== hip-1 (STI1 domain-containing protein), Caenorhabditis elegans [G5EE04] ==

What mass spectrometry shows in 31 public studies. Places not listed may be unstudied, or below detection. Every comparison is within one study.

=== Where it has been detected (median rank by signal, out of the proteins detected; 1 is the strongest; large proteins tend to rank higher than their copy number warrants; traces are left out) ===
- whole organism: no. 280 of 3800 (7 studies, 120 to 1100)
- young adult: no. 350 of 4900 (3 studies, 330 to 800)
- embryo: no. 230 of 1900 (1 study)
- whole body: no. 360 of 3300 (8 studies, middle half 270 to 560)
- dauer larva: no. 370 of 3100 (1 study)
- whole animal: no. 480 of 4700 (4 studies, 400 to 1800)
- germline: no. 210 of 720 (1 study)
- L4 larva: no. 400 of 1700 (1 study)
- larva: no. 570 of 3300 (1 study)
- gonad: no. 530 of 2500 (1 study)
- whole worm: no. 430 of 1400 (1 study)
- adult worm: no. 710 of 2100 (1 study)
- intestine: no. 860 of 2100 (1 study)

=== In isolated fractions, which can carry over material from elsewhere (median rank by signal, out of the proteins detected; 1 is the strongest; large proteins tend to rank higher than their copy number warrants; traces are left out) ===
- whole-animal lysate, soluble fraction: no. 280 of 4000 (1 study)
- whole animal, polysomes: no. 690 of 2900 (1 study)

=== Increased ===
- single whole adult Caenorhabditis elegans worms | adult day 10 vs adult day 5 | 1.5-fold (n=10)
- whole adult C. elegans worms | day 5 vs day 1 of adulthood, wild type | 2.7-fold (n=4)
- whole adult C. elegans worms | day 15 vs day 1 of adulthood, wild type | 1.6-fold (n=4)
- whole day 5 adult Caenorhabditis elegans worms | rpn-6 RNAi vs empty vector RNAi | 1.8-fold (n=3)

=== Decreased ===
- whole daf-2(e1370) mutant Caenorhabditis elegans larvae | L3 larvae (exiting dauer) vs dauer larvae | 2-fold (n=3)
- insoluble fraction of lysate from non-synchronized hsp-17 deletion Caenorhabditis elegans heated at 37 °C | added Sip1 vs no added chaperone | 2.8-fold (n=4)
- whole wild-type Caenorhabditis elegans worms grown on E. coli | metformin (100 mM) vs untreated, in wild-type worms | 1.5-fold (n=3)

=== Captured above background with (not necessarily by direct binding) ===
- streptavidin pull-downs from L4-stage Caenorhabditis elegans worms grown on OP50 with biotin at 25 C | MSTR-1::TurboID pull-down vs wild-type N2 (no TurboID) | 6.9-fold (n=3)
- GFP-Trap pull-downs from Caenorhabditis elegans | GCN-1 pull-down vs N2 control | 4.8-fold (n=3)

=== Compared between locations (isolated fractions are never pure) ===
- Caenorhabditis elegans | gonad vs intestine, tissue pooled from five worms | 1.6-fold higher (n=4)
- Caenorhabditis elegans | gonad vs intestine | 3.5-fold higher (n=3)